# rplY – Large ribosomal subunit protein bL25, Yersinia pestis

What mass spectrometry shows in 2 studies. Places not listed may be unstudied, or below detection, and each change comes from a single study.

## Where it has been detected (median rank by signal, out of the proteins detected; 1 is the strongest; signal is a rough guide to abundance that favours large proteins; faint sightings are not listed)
• cultured cells: #170 of 1600 (1 study)
• flea proventriculus (Yersinia pestis with Xenopsylla cheopis): #700 of 1300 (1 study)

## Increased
• hdfR deletion vs wild type, grown at 37 °C — Yersinia pestis KIM10+ grown in LB broth at 37 °C to mid-exponential phase — 2.6× (n=5)